Saccharomyces cerevisiae MMT2 Mitochondrial metal transporter 2 [Q08970]

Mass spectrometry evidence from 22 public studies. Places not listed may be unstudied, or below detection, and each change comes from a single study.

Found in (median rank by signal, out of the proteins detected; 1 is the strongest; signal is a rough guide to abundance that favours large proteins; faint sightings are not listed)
meiotic cells — #1700 of 2600 (1 study)
cultured cells — #2200 of 3900 (13 studies, middle half 1800 to 2800)

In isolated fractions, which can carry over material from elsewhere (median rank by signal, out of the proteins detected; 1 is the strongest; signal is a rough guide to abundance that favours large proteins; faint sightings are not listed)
cultured cells, mitochondria — #480 of 2100 (2 studies, 410 to 560)

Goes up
2 h glycerol at 37°C vs glucose, wild type, in Saccharomyces cerevisiae BY4741 cells: 1.6× (n=4)

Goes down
Zeocin vs untreated, in wild-type cells, in chromatin fraction of alpha-factor G1-arrested Saccharomyces cerevisiae cells: 1.5× (n=3)
37 °C for 60 min vs 25 °C, Hsf1-depleted Msn2/4-deleted cells, in Saccharomyces cerevisiae cells: 2.5× (n=3)
desiccated and rehydrated soluble fraction vs total lysate, in clarified lysate of Saccharomyces cerevisiae BY4742 cells from log-phase culture: quantified only in total lysate (n=3)
37 °C vs 23 °C in wild type, in mitochondria isolated from Saccharomyces cerevisiae YPH499 cells: 1.7× (n=4)

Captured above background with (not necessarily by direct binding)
HA-PUB1 WT pull-down vs background control pull-down, in anti-HA pull-downs from Saccharomyces cerevisiae cell lysates: 4× (n=5)
ALFA-tagged Lcb1 pull-down vs untagged control pull-down, in anti-ALFA pull-downs from Saccharomyces cerevisiae cells: 2.9× (n=3)
ALFA-tagged Lcb1 lacking transmembrane helix 1 pull-down vs untagged control pull-down, in anti-ALFA pull-downs from Saccharomyces cerevisiae cells: 2.1× (n=3)